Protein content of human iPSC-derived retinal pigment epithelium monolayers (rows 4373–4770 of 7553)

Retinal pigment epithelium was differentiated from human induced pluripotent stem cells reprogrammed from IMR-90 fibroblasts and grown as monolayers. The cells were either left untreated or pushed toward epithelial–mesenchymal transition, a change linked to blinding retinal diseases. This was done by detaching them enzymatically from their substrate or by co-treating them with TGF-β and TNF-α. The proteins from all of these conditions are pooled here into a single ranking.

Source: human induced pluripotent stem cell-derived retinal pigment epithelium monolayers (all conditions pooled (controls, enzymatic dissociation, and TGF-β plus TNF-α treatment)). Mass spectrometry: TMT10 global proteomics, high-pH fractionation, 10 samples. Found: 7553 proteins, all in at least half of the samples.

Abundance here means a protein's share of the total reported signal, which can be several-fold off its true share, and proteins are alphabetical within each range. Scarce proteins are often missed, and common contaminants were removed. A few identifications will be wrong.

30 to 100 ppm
* Alpha- and gamma-adaptin-binding protein p34 (AAGAB)
* Protein AAR2 homolog (AAR2)
* Protein AATF (AATF)
* Lysophosphatidylserine lipase ABHD12 (ABHD12)
* Adipose-secreted signaling protein (ADISSP)
* Mitochondrial 10-formyltetrahydrofolate dehydrogenase (ALDH1L2)
* Dolichyl pyrophosphate Man9GlcNAc2 alpha-1,3-glucosyltransferase (ALG6)
* Alpha-1,2-mannosyltransferase ALG9 (ALG9)
* Angiomotin-like protein 2 (AMOTL2)
* Ankyrin-1 (ANK1)
* AP-3 complex subunit mu-2 (AP3M2)
* Rho guanine nucleotide exchange factor 10-like protein (ARHGEF10L)
* Armadillo repeat-containing protein 6 (ARMC6)
* Armadillo repeat-containing X-linked protein 2 (ARMCX2)
* Arsenite methyltransferase (AS3MT)
* ATPase family AAA domain-containing protein 3B (ATAD3B)
* Ubiquitin-like-conjugating enzyme ATG3 (ATG3)
* BAR/IMD domain-containing adapter protein 2-like 1 (BAIAP2L1)
* Biogenesis of lysosome-related organelles complex 1 subunit 3 (BLOC1S3)
* Bridge-like lipid transfer protein family member 3A (BLTP3A)
* Ribosome biogenesis protein BMS1 homolog (BMS1)
* Carbonic anhydrase 14 (CA14)
* Carbonic anhydrase 4 (CA4)
* Chromobox protein homolog 6 (CBX6)
* Centriole, cilia and spindle-associated protein (CCSAP)
* Ceramide synthase 2 (CERS2)
* Mitochondrial intermembrane space import and assembly protein 40 (CHCHD4)
* Charged multivesicular body protein 2a (CHMP2A)
* Charged multivesicular body protein 6 (CHMP6)
* Claudin-19 (CLDN19)
* NADPH-dependent 3-demethoxyubiquinone 3-hydroxylase, mitochondrial (COQ7)
* C-terminal-binding protein 2 (CTBP2)
* Dephospho-CoA kinase domain-containing protein (DCAKD)
* Deoxycytidine kinase (DCK)
* dCTP pyrophosphatase 1 (DCTPP1)
* DCN1-like protein 5 (DCUN1D5)
* Probable ATP-dependent RNA helicase DDX41 (DDX41)
* Dynein axonemal heavy chain 5 (DNAH5)
* Dynamin-3 (DNM3)
* Protein dpy-30 homolog (DPY30)
* Nondiscriminating glutamyl-tRNA synthetase EARS2, mitochondrial (EARS2)
* Histone-lysine N-methyltransferase EHMT1 (EHMT1)
* Eukaryotic translation initiation factor 1 (EIF1)
* ETS-related transcription factor Elf-1 (ELF1)
* Mammalian ependymin-related protein 1 (EPDR1)
* Junctional adhesion molecule A (F11R)
* Protein FAM107B (FAM107B)
* Constitutive coactivator of peroxisome proliferator-activated receptor gamma (FAM120B)
* Tumor necrosis factor receptor superfamily member 6 (FAS)
* FHF complex subunit HOOK-interacting protein 1A (FHIP1A)
* GRB2-associated-binding protein 2 (GAB2)
* Glycine amidinotransferase, mitochondrial (GATM)
* Vitamin K-dependent gamma-carboxylase (GGCX)
* Glutaredoxin-1 (GLRX)
* Nucleolar GTP-binding protein 2 (GNL2)
* Glycogenin-2 (GYG2)
* HEAT repeat-containing protein 5B (HEATR5B)
* Protein Hook homolog 2 (HOOK2)
* Heat shock 70 kDa protein 14 (HSPA14)
* Interferon-induced protein with tetratricopeptide repeats 5 (IFIT5)
* Pro-interleukin-16 (IL16)
* Interleukin-1 receptor-associated kinase 4 (IRAK4)
* T-cell immunomodulatory protein (ITFG1)
* Histone acetyltransferase KAT2B (KAT2B)
* Lysine-specific demethylase 5A (KDM5A)
* Dyslexia-associated protein KIAA0319-like protein (KIAA0319L)
* Kin of IRRE-like protein 1 (KIRREL1)
* Laminin subunit alpha-3 (LAMA3)
* Protein lin-7 homolog C (LIN7C)
* Lysosomal acid lipase/cholesteryl ester hydrolase (LIPA)
* Lysophosphatidylcholine acyltransferase 1 (LPCAT1)
* Leucine-rich repeat and calponin homology domain-containing protein 4 (LRCH4)
* Large subunit GTPase 1 homolog (LSG1)
* Mitogen-activated protein kinase kinase kinase 1 (MAP3K1)
* MTOR-associated protein MEAK7 (MEAK7)
* Homeobox protein Meis2 (MEIS2)
* Meteorin-like protein (METRNL)
* Mitochondrial genome maintenance exonuclease 1 (MGME1)
* E3 ubiquitin-protein ligase makorin-2 (MKRN2)
* Melanophilin (MLPH)
* Maestro heat-like repeat-containing protein family member 1 (MROH1)
* Large ribosomal subunit protein mL45 (MRPL45)
* Large ribosomal subunit protein mL48 (MRPL48)
* Small ribosomal subunit protein mS34 (MRPS34)
* Ribosome-recycling factor, mitochondrial (MRRF)
* Methylsterol monooxygenase 1 (MSMO1)
* ATP synthase F(0) complex subunit 8 (MT-ATP8)
* Metallothionein-1E (MT1E)
* Unconventional myosin-IXa (MYO9A)
* NEDD4-binding protein 1 (N4BP1)
* Cytoplasmic protein NCK2 (NCK2)
* Nucleoporin NDC1 (NDC1)
* NADH dehydrogenase [ubiquinone] iron-sulfur protein 7, mitochondrial (NDUFS7)
* Protein NEDD1 (NEDD1)
* NF-X1-type zinc finger protein NFXL1 (NFXL1)
* H/ACA ribonucleoprotein complex subunit 2 (NHP2)
* Protein kinase C and casein kinase substrate in neurons protein 1 (PACSIN1)
* Poly(ADP-ribose) glycohydrolase (PARG)
* Presenilin-associated rhomboid-like protein, mitochondrial (PARL)
* All trans-polyprenyl-diphosphate synthase PDSS2 (PDSS2)
* Protein pelota homolog (PELO)
* Histone lysine demethylase PHF8 (PHF8)
* PIH1 domain-containing protein 1 (PIH1D1)
* Peptidyl-prolyl cis-trans isomerase NIMA-interacting 1 (PIN1)
* PITH domain-containing protein 1 (PITHD1)
* Pleckstrin homology domain-containing family B member 1 (PLEKHB1)
* Plexin-A1 (PLXNA1)
* DNA polymerase delta catalytic subunit (POLD1)
* DNA-directed RNA polymerase II subunit RPB4 (POLR2D)
* DNA-directed RNA polymerases I, II, and III subunit RPABC3 (POLR2H)
* Serum paraoxonase/arylesterase 2 (PON2)
* Serine/threonine-protein phosphatase 6 regulatory subunit 1 (PPP6R1)
* Pleiotrophin (PTN)
* Protein tyrosine phosphatase type IVA 2 (PTP4A2)
* Peptidyl-tRNA hydrolase 2, mitochondrial (PTRH2)
* Periodic tryptophan protein 2 homolog (PWP2)
* Ras-related protein Rab-5A (RAB5A)
* RNA-binding protein 47 (RBM47)
* RNA-binding motif, single-stranded-interacting protein 1 (RBMS1/RBMS3)
* Replication factor C subunit 3 (RFC3)
* Refilin-B (RFLNB)
* RILP-like protein 1 (RILPL1)
* E3 ubiquitin-protein ligase RNF167 (RNF167)
* Ribosomal protein eS27-like (RPS27L)
* Small ribosomal subunit protein eS28 (RPS28)
* Ribosomal RNA-processing protein 8 (RRP8)
* RWD domain-containing protein 4 (RWDD4)
* Syndecan-4 (SDC4)
* Protein SERAC1 (SERAC1)
* Nucleotide exchange factor SIL1 (SIL1)
* Solute carrier family 12 member 9 (SLC12A9)
* Stromal membrane-associated protein 2 (SMAP2)
* Survival of motor neuron-related-splicing factor 30 (SMNDC1)
* Protein-lysine N-trimethyltransferase SMYD5 (SMYD5)
* SNARE-associated protein Snapin (SNAPIN)
* U2 small nuclear ribonucleoprotein B'' (SNRPB2)
* Sorting nexin-18 (SNX18)
* Sterol O-acyltransferase 1 (SOAT1)
* Signal peptidase complex subunit 1 (SPCS1)
* Protein spire homolog 1 (SPIRE1)
* Spectrin beta chain, non-erythrocytic 4 (SPTBN4)
* Microtubule nucleation factor SSNA1 (SSNA1)
* Syntaxin-3 (STX3)
* Small ubiquitin-related modifier 3 (SUMO3)
* Synaptophysin-like protein 1 (SYPL1)
* E3 ubiquitin-protein ligase synoviolin (SYVN1)
* KICSTOR complex protein SZT2 (SZT2)
* Transcription factor EB (TFEB)
* dTDP-D-glucose 4,6-dehydratase (TGDS)
* Transmembrane protein 214 (TMEM214)
* Transmembrane protein 33 (TMEM33)
* Tropomodulin-1 (TMOD1)
* Telomerase RNA component interacting RNase (TRIR)
* tRNA (guanine(27)-N(2))-dimethyltransferase (TRMT1L)
* TSC22 domain family protein 2 (TSC22D2)
* Translocator protein (TSPO)
* Twisted gastrulation protein homolog 1 (TWSG1)
* Thioredoxin reductase 3 (TXNRD3)
* Ubiquitin-conjugating enzyme E2 E1 (UBE2E1)
* Ubiquitin-conjugating enzyme E2 variant 1 (UBE2V1)
* E3 ubiquitin-protein ligase UBR3 (UBR3)
* Vesicle transport protein USE1 (USE1)
* Ubiquitin carboxyl-terminal hydrolase 38 (USP38)
* Vacuolar protein sorting-associated protein 28 homolog (VPS28)
* Vacuolar protein sorting-associated protein 52 homolog (VPS52)
* Tryptophan--tRNA ligase, mitochondrial (WARS2)
* WD repeat and FYVE domain-containing protein 3 (WDFY3)
* WAP, Kazal, immunoglobulin, Kunitz and NTR domain-containing protein 2 (WFIKKN2)
* Ubiquitin thioesterase OTU1 (YOD1)
* mRNA decay activator protein ZFP36L2 (ZFP36L2)

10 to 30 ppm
* Alpha/beta hydrolase domain-containing protein 17B (ABHD17B)
* Acyl-CoA dehydrogenase family member 10 (ACAD10)
* Acyl-coenzyme A thioesterase 8 (ACOT8)
* Long-chain-fatty-acid--CoA ligase 4 (ACSL4)
* Adhesion G protein-coupled receptor L2 (ADGRL2)
* ATPase family gene 2 protein homolog B (AFG2B)
* RAC-gamma serine/threonine-protein kinase (AKT3)
* AKT-interacting protein (AKTIP)
* E3 ubiquitin-protein ligase AMFR (AMFR)
* AP-5 complex subunit zeta-1 (AP5Z1)
* Amyloid-beta A4 precursor protein-binding family A member 1 (APBA1)
* Cotranscriptional regulator ARB2A (ARB2A)
* ADP-ribosylation factor-like protein 2-binding protein (ARL2BP)
* Argininosuccinate lyase (ASL)
* Cyclic AMP-dependent transcription factor ATF-2 (ATF2)
* Late secretory pathway protein AVL9 homolog (AVL9)
* Beta-1,4-glucuronyltransferase 1 (B4GAT1)
* BAG family molecular chaperone regulator 1 (BAG1)
* Bcl-2-like protein 1 (BCL2L1)
* Breast cancer metastasis-suppressor 1-like protein (BRMS1L)
* E3 ubiquitin-protein ligase CBL (CBL)
* Coiled-coil domain-containing protein 134 (CCDC134)
* Cyclin-L2 (CCNL2)
* Cell division cycle protein 27 homolog (CDC27)
* Major centromere autoantigen B (CENPB)
* Centrosome-associated protein 350 (CEP350)
* Centrosomal protein 43 (CEP43)
* Chromodomain-helicase-DNA-binding protein 1 (CHD1)
* Protein farnesyltransferase subunit beta (CHURC1-FNTB)
* Lipid scramblase CLPTM1L (CLPTM1L)
* Metal transporter CNNM2 (CNNM2)
* Conserved oligomeric Golgi complex subunit 8 (COG8)
* COMM domain-containing protein 7 (COMMD7)
* COMM domain-containing protein 9 (COMMD9)
* Ubiquinone biosynthesis monooxygenase COQ6, mitochondrial (COQ6)
* Cytoplasmic polyadenylation element-binding protein 4 (CPEB4)
* Cleavage and polyadenylation specificity factor subunit 4 (CPSF4)
* Cysteine and glycine-rich protein 2 (CSRP2)
* CTD small phosphatase-like protein 2 (CTDSPL2)
* Cathepsin L2 (CTSV)
* Cathepsin Z (CTSZ)
* Spliceosome-associated protein CWC27 homolog (CWC27)
* DDB1- and CUL4-associated factor 10 (DCAF10)
* Probable ATP-dependent RNA helicase DDX47 (DDX47)
* DENN domain-containing protein 1A (DENND1A)
* Divergent protein kinase domain 2A (DIPK2A)
* Disks large homolog 2 (DLG2)
* DnaJ homolog subfamily C member 17 (DNAJC17)
* Dedicator of cytokinesis protein 3 (DOCK3)
* Diphthine methyl ester synthase (DPH5)
* Dual serine/threonine and tyrosine protein kinase (DSTYK)
* Dystrobrevin beta (DTNB)
* Elongation factor 1-alpha 2 (EEF1A2)
* Histone-lysine N-methyltransferase EHMT2 (EHMT2)
* Cytosolic endo-beta-N-acetylglucosaminidase (ENGASE)
* Mitochondrial enolase superfamily member 1 (ENOSF1)
* Band 4.1-like protein 4B (EPB41L4B)
* General transcription and DNA repair factor IIH helicase/translocase subunit XPB (ERCC3)
* Protein FAM53C (FAM53C)
* F-box/LRR-repeat protein 18 (FBXL18)
* F-box only protein 4 (FBXO4)
* F-box only protein 7 (FBXO7)
* Extracellular matrix organizing protein FRAS1 (FRAS1)
* FERM domain-containing protein 6 (FRMD6)
* FUN14 domain-containing protein 2 (FUNDC2)
* Frizzled-7 (FZD7/FZD2)
* Polypeptide N-acetylgalactosaminyltransferase 10 (GALNT10)
* Glutamyl-tRNA(Gln) amidotransferase subunit B, mitochondrial (GATB)
* Glutamate--cysteine ligase regulatory subunit (GCLM)
* Growth hormone-inducible transmembrane protein (GHITM)
* Transcriptional activator GLI3 (GLI3)
* Glutaredoxin-related protein 5, mitochondrial (GLRX5)
* Glucosamine 6-phosphate N-acetyltransferase (GNPNAT1)
* Golgin subfamily A member 1 (GOLGA1)
* Protein GOLM2 (GOLM2)
* GPN-loop GTPase 1 (GPN1)
* Glutathione S-transferase C-terminal domain-containing protein (GSTCD)
* General transcription factor IIE subunit 1 (GTF2E1)
* Holocytochrome c-type synthase (HCCS)
* Protein HEXIM2 (HEXIM2)
* HLA class I histocompatibility antigen, C alpha chain (HLA-C)
* High mobility group protein B3 (HMGB3)
* BLOC-2 complex member HPS6 (HPS6)
* Intraflagellar transport protein 172 homolog (IFT172)
* Interleukin-6 receptor subunit beta (IL6ST)
* Integrator complex subunit 11 (INTS11)
* Iron-responsive element-binding protein 2 (IREB2)
* Interferon regulatory factor 3 (IRF3)
* Ubiquitin-like protein ISG15 (ISG15)
* Pre-mRNA-splicing factor ISY1 homolog (ISY1)
* Lysine-specific demethylase 2B (KDM2B)
* Kelch-like ECH-associated protein 1 (KEAP1)
* Uncharacterized protein KIAA1143 (KIAA1143)
* UPF0606 protein KIAA1549 (KIAA1549)
* Protein KTI12 homolog (KTI12)
* LINE-1 retrotransposable element ORF1 protein (L1RE1)
* Leucine-rich repeat-containing protein 20 (LRRC20)
* U6 snRNA-associated Sm-like protein LSm6 (LSM6)
* Tyrosine-protein kinase Lyn (LYN)
* Microtubule-associated protein 2 (MAP2)
* Mitogen-activated protein kinase 9 (MAPK9)
* Microtubule-associated protein RP/EB family member 2 (MAPRE2)
* Microtubule-associated serine/threonine-protein kinase 4 (MAST4)
* Myc-associated zinc finger protein (MAZ)
* Membrane-bound acylglycerophosphatidylinositol O-acyltransferase MBOAT7 (MBOAT7)
* Mediator of RNA polymerase II transcription subunit 23 (MED23)
* Mediator of RNA polymerase II transcription subunit 24 (MED24)
* Protein MEMO1 (MEMO1)
* N(6)-adenosine-methyltransferase non-catalytic subunit METTL14 (METTL14)
* tRNA N(3)-cytidine methyltransferase METTL2B (METTL2B/METTL2A)
* Protein-L-histidine N-pros-methyltransferase (METTL9)
* Ubiquitin carboxyl-terminal hydrolase MINDY-2 (MINDY2)
* Proliferation marker protein Ki-67 (MKI67)
* Neprilysin (MME)
* Molybdenum cofactor biosynthesis protein 1 (MOCS1)
* Vacuolar fusion protein MON1 homolog B (MON1B)
* U3 small nucleolar ribonucleoprotein protein MPP10 (MPHOSPH10)
* Large ribosomal subunit protein uL13m (MRPL13)
* Large ribosomal subunit protein bL20m (MRPL20)
* Large ribosomal subunit protein mL49 (MRPL49)
* Small ribosomal subunit protein uS10m (MRPS10)
* Small ribosomal subunit protein bS6m (MRPS6)
* Myocardin-related transcription factor B (MRTFB)
* Microtubule-associated tumor suppressor 1 (MTUS1)
* Mevalonate kinase (MVK)
* Myosin-7 (MYH7)
* N-alpha-acetyltransferase 16, NatA auxiliary subunit (NAA16)
* NGFI-A-binding protein 2 (NAB2)
* Glutamine-dependent NAD(+) synthetase (NADSYN1)
* Probable N-acetyltransferase 14 (NAT14)
* Neural cell adhesion molecule 1 (NCAM1)
* NADH dehydrogenase [ubiquinone] 1 subunit C1, mitochondrial (NDUFC1)
* NADH dehydrogenase [ubiquinone] iron-sulfur protein 4, mitochondrial (NDUFS4)
* N-terminal EF-hand calcium-binding protein 2 (NECAB2)
* NLR family member X1 (NLRX1)
* Nucleolar protein 6 (NOL6)
* Nurim (NRM)
* 5-cytosine rRNA methyltransferase NSUN4 (NSUN4)
* Acyl-coenzyme A diphosphatase NUDT19 (NUDT19)
* ORC ubiquitin ligase 1 (OBI1)
* Obscurin-like protein 1 (OBSL1)
* 2-oxoglutarate dehydrogenase-like, mitochondrial (OGDHL)
* Ubiquitin thioesterase otulin (OTULIN)
* 3-oxoacyl-[acyl-carrier-protein] synthase, mitochondrial (OXSM)
* Prolyl 3-hydroxylase 2 (P3H2)
* [Pyruvate dehydrogenase [acetyl-transferring]]-phosphatase 1, mitochondrial (PDP1)
* Peroxisomal membrane protein 11B (PEX11B)
* Phosphoglycerate mutase 2 (PGAM2)
* 5-phosphohydroxy-L-lysine phospho-lyase (PHYKPL)
* Plexin domain-containing protein 2 (PLXDC2)
* DNA polymerase subunit gamma-1 (POLG)
* DNA-directed RNA polymerases I, II, and III subunit RPABC1 (POLR2E)
* Protein O-linked-mannose beta-1,4-N-acetylglucosaminyltransferase 2 (POMGNT2)
* POTE ankyrin domain family member E (POTEE/POTEI/POTEF/…)
* Protein phosphatase 1 regulatory subunit 37 (PPP1R37)
* Serine/threonine-protein phosphatase 2B catalytic subunit gamma isoform (PPP3CC)
* 5'-AMP-activated protein kinase subunit beta-2 (PRKAB2)
* Serine protease 33 (PRSS33)
* Prostacyclin synthase (PTGIS)
* Receptor-type tyrosine-protein phosphatase delta (PTPRD)
* Receptor-type tyrosine-protein phosphatase epsilon (PTPRE)
* R3H domain-containing protein 2 (R3HDM2)
* Ran-binding protein 10 (RANBP10)
* Ran-binding protein 6 (RANBP6)
* Probable RNA-binding protein 19 (RBM19)
* RNA-binding protein 3 (RBM3)
* REST corepressor 1 (RCOR1)
* Rho-related GTP-binding protein RhoB (RHOB)
* RAD50-interacting protein 1 (RINT1)
* Required for meiotic nuclear division protein 1 homolog (RMND1)
* E3 ubiquitin ligase RNF121 (RNF121/RNF175)
* Ribose-5-phosphate isomerase (RPIA)
* Ribonuclease P protein subunit p30 (RPP30)
* Regulation of nuclear pre-mRNA domain-containing protein 1A (RPRD1A)
* Reticulon-3 (RTN3)
* Serine--tRNA ligase, mitochondrial (SARS2)
* Secretory carrier-associated membrane protein 2 (SCAMP2)
* Sec1 family domain-containing protein 2 (SCFD2)
* Succinate dehydrogenase assembly factor 2, mitochondrial (SDHAF2)
* Selenide, water dikinase 2 (SEPHS2)
* Serine incorporator 1 (SERINC1)
* Splicing factor, suppressor of white-apricot homolog (SFSWAP)
* SH3-containing GRB2-like protein 3-interacting protein 1 (SGIP1)
* Sphingosine-1-phosphate lyase 1 (SGPL1)
* NAD-dependent protein deacylase sirtuin-6 (SIRT6)
* Acetyl-coenzyme A transporter 1 (SLC33A1)
* SWI/SNF-related matrix-associated actin-dependent regulator of chromatin subfamily D member 2 (SMARCD2)
* Nonsense-mediated mRNA decay factor SMG9 (SMG9)
* Sorting nexin-33 (SNX33)
* Transcription factor SOX-9 (SOX9)
* Transcription factor Sp4 (SP4)
* Calcium-responsive transactivator (SS18L1)
* Single-stranded DNA-binding protein 4 (SSBP4)
* START domain-containing protein 10 (STARD10)
* Signal transducer and activator of transcription 5B (STAT5B)
* Syntaxin-2 (STX2)
* Synaptojanin-2-binding protein (SYNJ2BP)
* Serine/threonine-protein kinase TAO2 (TAOK2)
* TBC1 domain family member 2A (TBC1D2)
* TBC1 domain family member 4 (TBC1D4)
* TRPM8 channel-associated factor 1 (TCAF1)
* Tyrosyl-DNA phosphodiesterase 1 (TDP1)
* Telomere length regulation protein TEL2 homolog (TELO2)
* Telomeric repeat-binding factor 2-interacting protein 1 (TERF2IP)
* THO complex subunit 5 (THOC5)
* Thiamine-triphosphatase (THTPA)
* Thymidine kinase 2, mitochondrial (TK2)
* Transmembrane protein 184C (TMEM184C)
* Proton-transporting V-type ATPase complex assembly regulator TMEM9 (TMEM9)
* Thiol S-methyltransferase TMT1B (TMT1B)
* Trinucleotide repeat-containing gene 18 protein (TNRC18)
* Translocating chain-associated membrane protein 1 (TRAM1)
* Trafficking protein particle complex subunit 1 (TRAPPC1)
* Tetraspanin-3 (TSPAN3)
* Tetratricopeptide repeat protein 9C (TTC9C)
* Tubulin alpha-8 chain (TUBA8)
* Terminal uridylyltransferase 4 (TUT4)
* Ubiquitin domain-containing protein 2 (UBTD2)
* BRCA1-A complex subunit RAP80 (UIMC1)
* Nucleolar pre-ribosomal-associated protein 1 (URB1)
* Very low-density lipoprotein receptor (VLDLR)
* Vesicle transport through interaction with t-SNAREs homolog 1A (VTI1A)
* WD repeat, SAM and U-box domain-containing protein 1 (WDSUB1)
* Zinc finger protein 37 homolog (ZFP37)
* Zinc finger protein 106 (ZNF106)
* Zinc finger protein 362 (ZNF362)
* Zinc finger protein 428 (ZNF428)
* Zinc finger protein 830 (ZNF830)